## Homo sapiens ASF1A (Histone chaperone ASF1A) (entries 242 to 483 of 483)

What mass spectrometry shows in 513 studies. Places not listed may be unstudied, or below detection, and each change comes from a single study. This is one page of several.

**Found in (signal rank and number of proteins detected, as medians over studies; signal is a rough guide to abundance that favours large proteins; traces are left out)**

- peripheral blood leukemia cells: #3500 of 5600 (3 studies, 3000 to 3800)
- Caco-2 cells (Homo sapiens with Severe acute respiratory syndrome coronavirus 2): #3300 of 5200 (1 study)
- memory T cells: #3400 of 5500 (1 study)
- MCF10A cells: #4000 of 7300 (4 studies, 3200 to 4700)
- mesenchymal stem cells: #4000 of 7500 (1 study)
- CD8+ CAR-T cells: #3700 of 6400 (1 study)
- U1 cells (Homo sapiens with Human immunodeficiency virus 1): #3700 of 6400 (1 study)
- TT cells: #4200 of 8100 (1 study)
- NCI-H292 cells: #3600 of 6000 (1 study)
- endothelial colony forming cells: #4200 of 8300 (1 study)
- A549-ACE2 cells (Homo sapiens with Severe acute respiratory syndrome coronavirus 2): #3500 of 5700 (1 study)
- PEO1 cells: #3700 of 6300 (1 study)
- A549-ACE2 cells: #3500 of 5700 (1 study)
- A549 cells (Homo sapiens with Simian adenovirus Y25 with Severe acute respiratory syndrome coronavirus 2): #3800 of 6400 (1 study)
- MAST109 cells: #4400 of 8700 (1 study)
- A-498 cells: #3500 of 5300 (2 studies, 2100 to 4800)
- exocrine pancreas parenchyma: #3700 of 5900 (1 study)
- MCF7 and T47D cells: #4100 of 7400 (1 study)
- ARPE-19 cells: #3900 of 6600 (2 studies, 3300 to 4400)
- embryoid bodies: #4100 of 7200 (1 study)
- SU.86.86 cells: #4300 of 7900 (1 study)
- HT-29 cells: #4600 of 9100 (3 studies, 3000 to 4800)
- Hs 578T cells: #3700 of 5600 (2 studies, 3500 to 3800)
- GAMG cells: #4100 of 7000 (2 studies, 3600 to 4600)
- NT2-D1 cells: #3500 of 5000 (1 study)
- sperm: #3500 of 5000 (1 study)
- pancreatic cancer cells: #4100 of 7000 (2 studies, 4000 to 4200)
- iPSC-derived neurons: #4400 of 8100 (3 studies, 1500 to 4500)
- pelvis: #3600 of 5400 (1 study)
- KBM-7 cells: #4300 of 7500 (1 study)
- KYSE-270 cells: #4500 of 8300 (1 study)
- brain endothelial cells: #4600 of 8500 (1 study)
- naive T cells: #3600 of 5400 (1 study)
- Caco-2 cells: #3800 of 6000 (2 studies, 3300 to 4400)
- SCaBER cells: #3700 of 5400 (1 study)
- gingival fibroblasts (Homo sapiens with Human alphaherpesvirus 1): #3600 of 5200 (1 study)
- COR-L24 cells: #4600 of 8500 (1 study)
- PNT1A cells: #3600 of 5300 (1 study)
- Panc 10.05 cells: #3700 of 5500 (1 study)
- iPSC-derived retinal pigment epithelium: #4300 of 7600 (1 study)
- monocyte-derived macrophages: #4000 of 6300 (2 studies, 3900 to 4100)
- Ewing sarcoma xenograft tumors (Homo sapiens with Mus musculus): #3800 of 5600 (1 study)
- melanoma cells: #4300 of 7400 (1 study)
- pericytes (Homo sapiens with Severe acute respiratory syndrome coronavirus 2): #4100 of 6500 (1 study)
- lung: #5000 of 9800 (2 studies, 5000 to 5100)
- pericytes: #4100 of 6500 (1 study)
- cardiac endothelial cells: #4700 of 8400 (1 study)
- PSN1 cells: #4800 of 8900 (1 study)
- pericytes (Homo sapiens with Human immunodeficiency virus 1 with Severe acute respiratory syndrome coronavirus 2): #4100 of 6500 (1 study)
- lung tumor: #4200 of 6800 (2 studies, 3800 to 4600)
- LS1034 cells: #4600 of 7900 (1 study)
- AsPC-1 cells: #4200 of 6700 (1 study)
- U-87 MG cells: #4600 of 7900 (2 studies, 3300 to 5800)
- iPSC-derived neuronal cells: #4600 of 7600 (1 study)
- Ishikawa cells: #4400 of 6800 (1 study)
- TEX cells: #4400 of 6800 (1 study)
- HFFF-TERT fibroblasts: #4500 of 7000 (1 study)
- white matter: #4400 of 6900 (1 study)
- OECM-1 cells: #4400 of 6700 (1 study)
- enteroids: #4300 of 6300 (1 study)
- KCNR cells: #5000 of 8700 (1 study)
- OCI-Ly1 cells: #4800 of 7900 (1 study)
- fibroblasts (Homo sapiens with Human betaherpesvirus 5): #4500 of 6900 (1 study)
- GP2d cells: #4300 of 6200 (1 study)
- kidney endothelial cells: #5000 of 8500 (1 study)
- kidney tubulointerstitium: #4500 of 6800 (1 study)
- Huh7 cells (Homo sapiens with Severe acute respiratory syndrome coronavirus 2): #4800 of 7600 (1 study)
- lung endothelial cells: #5100 of 8500 (1 study)
- breast tumor: #4600 of 6700 (1 study)
- liver endothelial cells: #5200 of 8400 (1 study)
- iPSC-derived astrocytes (Homo sapiens with JC polyomavirus): #4900 of 7600 (1 study)
- pancreatic neuroendocrine neoplasm: #4800 of 7000 (1 study)
- blood outgrowth endothelial cells: #5200 of 8300 (1 study)
- RC-K8 cells: #5100 of 7800 (1 study)
- BT-549 cells: #5000 of 7500 (1 study)
- Calu-3 cells (Homo sapiens with Severe acute respiratory syndrome coronavirus 2): #5100 of 7500 (2 studies, 4900 to 5300)
- HMC3 cells: #5300 of 8200 (1 study)
- HFFF-TERT fibroblasts (Homo sapiens with Vaccinia virus): #5000 of 7200 (1 study)
- LM2 cells: #5100 of 7400 (1 study)
- 293T cells: #5200 of 7600 (1 study)
- 293T cells (Homo sapiens with Severe acute respiratory syndrome coronavirus 2): #5200 of 7600 (1 study)
- MDA-MB-468 cells: #5700 of 8800 (2 studies, 4000 to 7300)
- 1321N1 cells: #6600 of 11000 (1 study)
- SW1463 cells: #5900 of 8600 (1 study)
- NCI-H660 cells: #6400 of 9500 (1 study)
- SK-MEL-28 cells: #7400 of 11000 (1 study)

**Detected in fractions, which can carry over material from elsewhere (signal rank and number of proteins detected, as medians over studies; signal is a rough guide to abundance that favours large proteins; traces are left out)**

- MCF7 cells, extracellular vesicles: #520 of 2600 (1 study)
- MEG-01 cells, secretome: #590 of 2300 (1 study)
- SW480 cells, culture medium: #1200 of 5100 (1 study)
- BEAS-2B cells, nucleus: #990 of 3600 (1 study)
- NGP cells, plasma membrane: #1300 of 5500 (1 study)
- LS1034 cells, culture medium: #1600 of 5700 (1 study)

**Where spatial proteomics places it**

- nucleus: U2OS cells, NCI-H1975 cells, NCI-H2009 cells, NCI-H727 cells

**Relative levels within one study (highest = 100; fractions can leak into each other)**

- bone cancer cell lines 100, haematopoietic and lymphoid cancer cell lines 96, liver cancer cell lines 78, esophagus cancer cell lines 72, down to biliary tract cancer cell lines 29
- HCC1187 cells 100, LCC2 cells 83, HCC1954 cells 77, BT-549 cells 72, down to HCC1569 cells 51
- embryonic stem cells 100, embryoid bodies 84, foreskin fibroblasts 51
- UT-7 cells 100, SET-2 cells 55, ME-1 cells 54, KG-1a cells 51, down to ML-2 cells 12
- Jurkat cells 100, HEK293T cells 25, CAL-33 cells 24, SK-N-AS cells 20
- HuH-1 cells 100, Huh7 cells 74, HepG2 cells 53, PLC/PRF/5 cells 39, down to SNU-182 cells 8
- Jurkat cells 100, K562 cells 49, NCI-H2030 cells 46, LPS141 cells 37, down to BLM cells 17
- PANC-1 cells 100, MIA PaCa-2 cells 69, SW1990 cells 38, HPAC cells 31, down to AsPC-1 cells 20
- HuH-1 cells 100, Huh7 cells 74, HepG2 cells 52, PLC/PRF/5 cells 39, down to SNU-182 cells 8

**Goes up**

- EBV infection (4 days) vs uninfected — primary B cells isolated from human peripheral blood and cultured — 1.4× (n=3)
- 24 h after induction vs uninduced, both DMSO vehicle — chromatin fraction of human BLaER1 cells — 1.9× (n=3)
- covalent PIN1 inhibitor CL41 vs DMSO — cultured human cells — 1.3× (n=2)
- covalent PIN1 inhibitor CL74 vs DMSO — cultured human cells — 1.4× (n=2)
- invasive carcinoma vs FOXJ1-negative epithelium — laser-microdissected epithelial cells from human fallopian tube lesions and high-grade serous carcinoma — 2.2× (n=6)
- auxin-induced UPF1 depletion (24 h) vs DMSO — human HCT116 cells with auxin-inducible degron-tagged UPF1 — 1.5× (n=4)
- HNF4A DNA-binding domain deletion vs wild type, at day 9 — hepatic progenitor cells (day 9 of differentiation) derived from human embryonic stem cells — 1.9× (n=4)
- HNF4A DNA-binding domain deletion vs wild type, at day 16 — immature hepatocytes (day 16 of differentiation) derived from human embryonic stem cells — 1.9× (n=4)
- iPSC 201B7 vs parental dermal fibroblasts — human induced pluripotent stem cells 201B7 vs human dermal fibroblasts HDF1388 in culture — 2.4× (n=3)
- lesional psoriasis skin vs healthy control skin — laser-microdissected inner epidermis (excluding stratum corneum) of human skin biopsies — 1.9× (n=8)
- passage 0 vs day 17 of differentiation — human induced pluripotent stem cells differentiated into keratinocytes in culture — 1.7× (n=5)
- day 4 of differentiation vs day 0 iPSCs — human Ff-I01 iPSCs differentiated into hepatocyte-like cells in 2D culture — 1.6× (n=2)
- chronic BRAF-inhibitor resistant vs parental, both DMSO-treated — human K029A melanoma cells — 2.1× (n=3)
- large cell neuroendocrine carcinoma vs adenocarcinoma — early-stage non-small cell lung cancer tumours — 1.9× (n=10)
- long-term estrogen-deprived (LTED) vs parental, both serum-starved and unstimulated — human MCF7 breast cancer cells — 1.8× (n=3)
- long-term estrogen-deprived (LTED) cells in their own estrogen-free medium vs parental cells in normal medium — human MCF7 breast cancer cells — 1.6× (n=3)
- long-term estrogen deprivation vs parental regular medium — human MCF7 breast cancer cells — 1.7× (n=3)
- 48 h after enzymatic dissociation vs undissociated monolayer — human induced pluripotent stem cell-derived retinal pigment epithelium monolayers — 1.3× (n=3)
- 10 µM TBBPA vs DMSO (8 days) — in vitro differentiated human SGBS adipocytes — 2.2× (n=4)
- VZV infection (22 h) vs uninfected — human SK-N-BE2 neuroblastoma cells — 1.6× (n=4)

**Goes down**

- CR-1-31-B (10 nM, 36 h) vs DMSO — BRAF-inhibitor-resistant human A375R melanoma cells selected with PLX4032 — 1.5× (n=4)
- A. baumannii outer membrane vesicles (100 μg/ml, 3 h) vs PBS — human A549 lung epithelial cells — 1.6× (n=5)
- SARS-CoV-2 infection (24 h) vs uninfected — human A549-ACE2 cells — 1.3× (n=2)
- prototypic OROV BeAn infection vs mock — brain organoids derived from human induced pluripotent stem cells — 1.6× (n=3)
- differentiated cells vs stem cells — differentiated epithelial cells of human colon organoids grown in vitro vs stem cells of human colon organoids grown in vitro — 2× (n=3)
- cortical organoids (IDMA medium) vs undifferentiated iPSCs — 10-week cortical organoids differentiated from human induced pluripotent stem cells vs human induced pluripotent stem cells (UCLiOO017-A-1 line) — 9.9× (n=3)
- cortical organoids (BrainPhys medium) vs undifferentiated iPSCs — 10-week cortical organoids differentiated from human induced pluripotent stem cells vs human induced pluripotent stem cells (UCLiOO017-A-1 line) — 27× (n=3)
- Torin plus ATR inhibitor vs Torin alone — cultured human cells (FamC set) — 1.4× (n=4)
- 14 days of differentiation (PBS) vs undifferentiated — human neural stem cells differentiated in culture for 14 days vs human neural stem cells in culture — 1.6× (n=3)
- 30 days of differentiation vs undifferentiated stem cells — human neocortex-derived neuroepithelial stem cell cultures — 2.3× (n=3)
- 60 days of differentiation vs undifferentiated stem cells — human neocortex-derived neuroepithelial stem cell cultures — 2.2× (n=3)
- 90 days of differentiation vs undifferentiated stem cells — human neocortex-derived neuroepithelial stem cell cultures — 2.6× (n=3)
- embryoid body differentiation vs undifferentiated stem cells — embryoid bodies differentiated from human H9 embryonic stem cells vs human H9 embryonic stem cells — 1.4× (n=3)
- HSV-1 infection 36 h vs 0 h — human gingival fibroblasts cultured in vitro — 5× (n=3)
- HSV-1 infection 48 h vs 0 h — human gingival fibroblasts cultured in vitro — 3.8× (n=3)
- HSV-1 infection 72 h vs 0 h — human gingival fibroblasts cultured in vitro — 3.6× (n=3)
- gefitinib-resistant HCC827/GR vs parental HCC827 — human HCC827 lung adenocarcinoma cells — 1.8× (n=3)
- BRG1 knockout after 8 months vs early time point — human HCT116 colorectal cancer cells — 1.3× (n=2)
- ATP5MG-tFT vs ILE-Deg-tFT expression — human HEK293 Flp-In T-REx cells — quantified only in ILE-Deg-tFT (n=4)
- HA-tagged Orf9b expression vs mock, in TOM70 knockdown cells — human HEK293 cells grown on galactose medium — quantified only in KD mock (n=4)
- BI03058451 (1 µM, 24 h) vs DMSO — human HEK293 cells — 1.7× (n=3)
- cycloheximide (100 µg/ml, 24 h) vs DMSO — human HEK293 cells — 1.7× (n=3)
- CC-885 (1 µM, 24 h) vs DMSO — human HEK293 cells — 1.7× (n=3)
- hypoxia (1% O2, 1 week) vs normoxia (21% O2) — human HEK293 wild-type cells — 1.7× (n=3)
- MVA infection with cytosine arabinoside (18 h) vs mock-infected — human HFFF-TERT telomerase-immortalised foreskin fibroblasts — 1.3× (n=2)
- venetoclax-azacitidine resistant subline vs parental — human HL-60 acute myeloid leukemia cells — 1.7× (n=4)
- MERS-CoV infection (24 h) vs mock — human Huh7 hepatoma cells — 1.7× (n=3)
- PHLDA1 silencing vs control shRNA — human IMR-32 neuroblastoma cells stably transduced with shRNA lentivirus — 2× (n=5)
- replicative senescent vs proliferative, both ATP-supplemented — NP-40-insoluble fraction of human IMR90 lung fibroblasts — 1.5× (n=4)
- replicative senescent vs proliferative — NP-40-soluble fraction of human IMR90 lung fibroblasts — 1.8× (n=4)
- replicative senescent vs proliferative, both ATP-supplemented — NP-40-soluble fraction of human IMR90 lung fibroblasts — 1.8× (n=4)
- replicative senescent vs proliferative — total lysate of human IMR90 lung fibroblasts — 1.7× (n=4)
- replicative senescence vs proliferative, both treated with 8 uM Bortezomib for 4 h — human IMR90 lung fibroblasts — 1.5× (n=4)
- Ngn2-induced neurons (18 days) vs hiPSCs — human hiPSC-derived Ngn2-induced neurons vs human hiPSCs — 2.9× (n=2)
- ATG12 knockout vs wild type — day-12 induced neurons derived from human H9 embryonic stem cells — 1.3× (n=3)
- day 7 of neuronal induction vs undifferentiated iPSCs — human iPSC-derived cells carrying doxycycline-inducible NGN2, cultured feeder-free — 2.2× (n=3)
- day 14 of neuronal induction vs undifferentiated iPSCs — human iPSC-derived cells carrying doxycycline-inducible NGN2, cultured feeder-free — 2.5× (n=3)
- day 60 vs day 5 of maturation, wild type — human iPSC-derived cardiomyocytes — 4.5× (n=3)
- day 60 vs day 5 of maturation, cTnC D65A mutant — human iPSC-derived cardiomyocytes — 3.1× (n=3)
- day 17 of differentiation vs day 0 — human induced pluripotent stem cells differentiated into keratinocytes in culture — 2.1× (n=5)
- day 7 of neuronal differentiation vs undifferentiated iPSCs — human KOLF2.1J iPSCs differentiated into neurons in culture — 2× (n=5)
- day 10 of neuronal differentiation vs undifferentiated iPSCs — human KOLF2.1J iPSCs differentiated into neurons in culture — 2.5× (n=5)
- day 14 of neuronal differentiation vs undifferentiated iPSCs — human KOLF2.1J iPSCs differentiated into neurons in culture — 2.8× (n=5)
- day 21 of neuronal differentiation vs undifferentiated iPSCs — human KOLF2.1J iPSCs differentiated into neurons in culture — 3.5× (n=5)
- day 28 of neuronal differentiation vs undifferentiated iPSCs — human KOLF2.1J iPSCs differentiated into neurons in culture — 4.7× (n=5)
- day 5 vs day 3 of doxycycline-induced NGN3 differentiation — human NGN3-inducible iPSC-derived neurons (NGN3m line) differentiated in culture — 1.6× (n=3)
- H1N1 (MOI 5, 48 h) vs mock infection — human iPSC-derived (KOLF2.1J) neurons differentiated for 21 days — 1.5× (n=3)
- day 13 of differentiation vs day 0 iPSCs — human Ff-I01 iPSCs differentiated into hepatocyte-like cells in 2D culture — 1.8× (n=3)
- day 17 of differentiation vs day 0 iPSCs — human Ff-I01 iPSCs differentiated into hepatocyte-like cells in 2D culture — 3.5× (n=2)
- day 21 of differentiation vs day 0 iPSCs — human Ff-I01 iPSCs differentiated into hepatocyte-like cells in 2D culture — 2.5× (n=3)
- imatinib-resistant ImR vs parental K562, both drug-free — human K562 chronic myeloid leukemia cells and their imatinib-resistant derivative ImR — 1.4× (n=4)
- differentiation day 1 (24 h) vs proliferating myoblasts (day -1) — immortalized human KM155C25 skeletal muscle satellite cells — 1.4× (n=3)
- differentiation day 2 (48 h) vs proliferating myoblasts (day -1) — immortalized human KM155C25 skeletal muscle satellite cells — 1.6× (n=3)
- differentiation day 3 (72 h) vs proliferating myoblasts (day -1) — immortalized human KM155C25 skeletal muscle satellite cells — 1.8× (n=3)
- differentiation day 4 (96 h) vs proliferating myoblasts (day -1) — immortalized human KM155C25 skeletal muscle satellite cells — 1.9× (n=3)
- 10 nM R1881 vs ethanol vehicle — human LNCaP cells grown in charcoal-stripped serum medium — 2.4× (n=3)
- compound T (48 h) vs DMSO — human LNCaP cells — 1.8× (n=3)
- day 15 of differentiation vs day 0, wild type — human LUHMES cells differentiated towards neurons in culture — 2.1× (n=3)
- FGF2 (24 h) vs control — human MCF-7 breast cancer cells — 1.6× (n=3)
- palbociclib (7 days) vs DMSO, in serum-containing medium — human MDA-MB-231 breast cancer cells — 1.9× (n=2)
- palbociclib (7 days) vs DMSO, serum-free medium for the last 24 h — human MDA-MB-231 breast cancer cells — 2.1× (n=3)
- palbociclib (7 days) vs DMSO — serum-free culture medium of human MDA-MB-231 breast cancer cells — 1.8× (n=3)
- ALKAL2 with lorlatinib vs ALKAL2 alone, 24 h — human NB1 neuroblastoma cells — 1.4× (n=2)
- PRLX-93936 (500 nM, 10 h) vs DMSO — human PANC-1 pancreatic cancer cells — 1.9× (n=3)
- 5 uM brequinar (24 h) vs DMSO — human PaTu-8902 pancreatic cancer cells — 1.5× (n=3)
- 500 nM brequinar (7 days) vs DMSO — human PaTu-8902 pancreatic cancer cells — 1.8× (n=3)
- 5 uM brequinar (7 days) vs DMSO — human PaTu-8902 pancreatic cancer cells — 1.7× (n=3)
- 5 uM brequinar (24 h) vs DMSO — human PaTu-8988T pancreatic cancer cells — 2.4× (n=3)
- PC3 prostate cancer cells vs benign RWPE-1 cells, both in MEM — human PC3 prostate cancer cells vs human RWPE-1 benign prostate epithelial cells — 1.5× (n=3)
- day 8 vs day 0 of neuronal induction, 2D culture — human ReNcell neural stem cells differentiated into neurons — 1.6× (n=2)
- day 18 vs day 0 of neuronal induction, 2D culture — human ReNcell neural stem cells differentiated into neurons — 1.7× (n=2)
- day 8 vs day 0 of neuronal induction, 3D culture — human ReNcell neural stem cells differentiated into neurons — 1.4× (n=2)
- day 18 vs day 0 of neuronal induction, 3D culture — human ReNcell neural stem cells differentiated into neurons — 1.7× (n=2)
- fixed for 20 min (0.1) vs fresh — single human RKO cells — 1.5× (n=17)
- fixed for 20 min (1) vs fresh — single human RKO cells — 1.5× (n=17)
- palbociclib 6 days vs 2 days — human RPE1 cells arrested in G1 with palbociclib — 1.3× (n=3)
- heterozygous USP7 knockout vs wild type, undifferentiated — human SH-SY5Y neuroblastoma cells — 1.7× (n=3)
- differentiated vs undifferentiated, wild type — human SH-SY5Y neuroblastoma cells — 1.7× (n=3)
- FT671 vs DMSO, undifferentiated — human SH-SY5Y neuroblastoma cells — 1.5× (n=3)
- retinoic acid in 10% FBS for 6 days vs undifferentiated — human SH-SY5Y neuroblastoma cells — 1.7× (n=3)
- retinoic acid in 3% FBS for 6 days vs undifferentiated — human SH-SY5Y neuroblastoma cells — 1.6× (n=3)
- day 90 vs day 60 — intact dorsal forebrain-enriched telencephalic organoids grown from human H9 embryonic stem cells — 1.3× (n=3)
- PMA-differentiated M0 macrophages vs undifferentiated THP-1 monocytes — PMA-differentiated human THP-1 macrophages vs human THP-1 cells — 2.4× (n=3)
- TA shRNA knockdown vs no knockdown, both with doxycycline for 9 days — human WaGa Merkel cell carcinoma cells — 1.5× (n=3)
- aging vs control — human WI-38 fibroblast cells — 2.5×

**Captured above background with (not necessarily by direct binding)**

- anti-SND1 pull-down vs IgG, SARS-CoV-2 infected cells — co-immunoprecipitations from human A549-ACE2 cells — 3.4× (n=2)
- BirA*-TLK2 pull-down vs BirA* alone — streptavidin pull-downs of biotinylated proteins from human AD-293 cells transiently expressing BirA* fusions, grown with biotin — 9.2× (n=9)
- BirA*-TLK1 pull-down vs BirA* alone — streptavidin pull-downs of biotinylated proteins from human AD-293 cells transiently expressing BirA* fusions, grown with biotin — quantified only in TLK1 bait (n=3)
- EGFP-MAST1 truncation mast116 pull-down vs EGFP alone — GFP-Trap pull-downs from human HEK293 cells overexpressing EGFP-tagged constructs — 13× (n=3)
- EGFP-MAST1 truncation mast168 pull-down vs EGFP alone — GFP-Trap pull-downs from human HEK293 cells overexpressing EGFP-tagged constructs — 15× (n=3)
- K57A-Rlig1 pull-down vs bead control, menadione-treated cells — pull-downs with recombinant K57A-Rlig1 from lysates of human HEK293 Rlig1-knockout cells vs pull-downs with beads alone from lysates of human HEK293 Rlig1-knockout cells — 3.5× (n=3)
- nucleosome pull-down vs empty beads — streptavidin-bead pull-downs from human HEK293T cell lysate — 9.4× (n=3)
- chromatosome (unmodified H1.2) pull-down vs empty beads — streptavidin-bead pull-downs from human HEK293T cell lysate — 11× (n=3)
- His-VHHp62 pull-down vs beads without VHHp62 — anti-His magnetic bead pull-downs from lysates of human Huh7 cells — 5.1× (n=3)
- anti-BOLL pull-down vs IgG control pull-down — immunoprecipitates from oocyte-like cells differentiated from human H9 embryonic stem cells with BMP4 and BOLL overexpression — 2.9× (n=2)
- poly(I:C) vs poly(C) — nucleic acid affinity pull-downs from lysates of human THP-1 cells — 7.1× (n=4)

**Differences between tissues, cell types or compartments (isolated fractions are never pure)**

- nucleus vs cytosol, resting cells — Homo sapiens CD4+ T cells — 1.6× lower (n=3)
- membrane/organelle fraction vs cytosol, resting cells — Homo sapiens CD4+ T cells — 1.7× lower (n=3)
- foreskin fibroblasts vs HS980 embryonic stem cells — Homo sapiens — 1.9× lower (n=3)
- nuclear fraction vs cytoplasmic fraction — Homo sapiens HEK293F cells — 1.6× higher (n=4)
- HepG2 cells vs PH5CH hepatocytes — Homo sapiens — 3.4× higher (n=3)
- 100,000 g pellet vs 10,000 g pellet — extracellular vesicles from conditioned medium of human Jurkat cells — 2.3× lower (n=3)
- CD44-negative GLAST-negative oligodendrocyte-like cells vs CD44-positive GLAST-positive astrocyte-like cells — sorted cells of the IDH1-mutant astrocytoma-derived line LGG275 after growth factor withdrawal — 1.6× higher (n=3)
- liver sinusoidal endothelial cells vs hepatocytes — Homo sapiens — 4.7× higher (n=3)
- hSYN1::dTomato+ neurons vs SOX2::EGFP+ progenitors at day 40 — Homo sapiens — 2.2× lower (n=3)
- hSYN1::dTomato+ neurons vs SOX2::EGFP+ progenitors at day 60 — Homo sapiens — 1.5× lower (n=3)

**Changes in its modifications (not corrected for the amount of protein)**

- K134 acetylation (Q9Y294): HDAC3 knockout with catalytically inactive HDAC3 vs wild type — human HAP1 cells — 1.4× lower (n=3)
- S165 phosphorylation (Q9Y294): cisplatin for 24 h vs untreated, V5-CT45 cells — human OVCAR5 ovarian cancer cells — 5.1× higher (n=4)
- S165 phosphorylation (Q9Y294): copanlisib plus subasumstat (24 h) vs vehicle control (24 h) — human pancreatic ductal adenocarcinoma cells — 1.6× higher (n=3)
- S166 phosphorylation (Q9Y294): hypoxia and glucose deprivation vs normoxia and glucose-replete — human 5637 bladder cancer cells — 2× higher (n=3)
- S166 phosphorylation (Q9Y294): HBSS starvation (1 h) vs fed DMEM — human A549 cells — 2.2× higher (n=6)
- S166 phosphorylation (Q9Y294): 10% serum (10 min) vs untreated — human HaCaT cells — 1.5× higher (n=4)
- S166 phosphorylation (Q9Y294): vvDD-IL2 vaccinia virus infection vs mock — human PANC-1 pancreatic carcinoma cells — 1.4× higher (n=4)
- S166 phosphorylation (Q9Y294): additional 10% serum (10 min) vs untreated — human SU-DHL-4 cells — 1.5× higher (n=4)
- S172 phosphorylation (Q9Y294): cisplatin for 24 h vs untreated, V5 control cells — human OVCAR5 ovarian cancer cells — quantified only in V5 cisplatin 24h (n=4)
- S175 phosphorylation (Q9Y294): hypoxia and glucose deprivation vs normoxia and glucose-replete — human 5637 bladder cancer cells — 2.9× higher (n=3)
- S175 phosphorylation (Q9Y294): 10% serum (10 min) vs untreated — human BT-474 cells — 36× higher (n=4)
- S175 phosphorylation (Q9Y294): 10% serum (10 min) vs untreated — human DLD-1 cells — 2.9× higher (n=4)
- S175 phosphorylation (Q9Y294): cisplatin for 24 h vs untreated, V5-CT45 cells — human OVCAR5 ovarian cancer cells — 1.9× higher (n=4)
- T176 phosphorylation (Q9Y294): additional 10% serum (10 min) vs untreated — human SU-DHL-4 cells — 86× higher (n=4)